Free amino acids and related amines in kidney of sedentary adult female F344 rats

Kidneys were taken from female Fischer 344 rats, six months old at the start of the study, that served as sedentary controls in an eight-week treadmill endurance training study. The controls were placed on a stationary treadmill on a similar schedule to the trained animals. Whole-kidney powder was homogenized, spiked with isotope-labelled standards and deproteinized, and a targeted LC-MS/MS panel measured free amino acids and related amines.

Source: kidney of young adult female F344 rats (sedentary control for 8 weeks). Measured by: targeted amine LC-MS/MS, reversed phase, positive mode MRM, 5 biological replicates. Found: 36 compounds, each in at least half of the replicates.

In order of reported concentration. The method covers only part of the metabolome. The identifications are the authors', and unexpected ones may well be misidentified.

1. Glutamic acid
2. Glycine
3. Taurine
4. Phosphoethanolamine
5. Serine
6. Alanine
7. Aspartic acid
8. Leucine
9. Cysteine
10. Proline
11. Asparagine
12. Threonine
13. Glutamine
14. Valine
15. Arginine
16. Lysine
17. Ethanolamine
18. Phenylalanine
19. Tyrosine
20. Methionine
21. Isoleucine
22. Histidine
23. Tryptophan
24. 2-Aminobutyric acid
25. Citrulline
26. Ornithine
27. beta-Alanine
28. 4-Aminobutyric acid
29. 3-Methylhistidine
30. 1-Methylhistidine — detected in 4 of 5
31. Hydroxyproline
32. Cystathionine
33. 2-Aminoadipic acid
34. Sarcosine
35. Hydroxylysine
36. 3-Aminoisobutyric acid

Glutamate, glycine and taurine lead the panel. Taurine is a major organic osmolyte in the kidney, and phosphoethanolamine, a precursor in phospholipid synthesis, ranks just below them. Tissue levels include a contribution from the blood and urine held in the organ.